**KIAA1881 Perilipin-4 in Homo sapiens**

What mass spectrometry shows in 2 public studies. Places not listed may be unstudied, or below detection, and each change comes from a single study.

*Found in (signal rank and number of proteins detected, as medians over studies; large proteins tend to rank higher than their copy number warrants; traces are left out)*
breast | #2000 of 7300 (1 study)
interventricular septum | #2300 of 5400 (1 study)

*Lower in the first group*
surgically resected breast tissue from patients with triple-negative breast cancer; triple-negative breast tumor vs matched adjacent non-tumor tissue: 22× (n=9)